CHLRE_03g177200v5 (RRM domain-containing protein), Chlamydomonas reinhardtii

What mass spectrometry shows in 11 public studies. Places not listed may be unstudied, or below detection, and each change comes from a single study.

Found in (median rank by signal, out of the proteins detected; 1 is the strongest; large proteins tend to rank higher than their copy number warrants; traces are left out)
cultured cells: no. 720 of 2600 (11 studies, middle half 560 to 780)

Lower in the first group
very low CO2 (24 h) vs high CO2, in wild type [Chlamydomonas reinhardtii CC-4349 cells grown photoautotrophically]: 2.2x (n=6)
very low CO2 (24 h) vs high CO2, in CP12 deletion mutant [Chlamydomonas reinhardtii CC-4349 cells grown photoautotrophically]: 1.5x (n=6)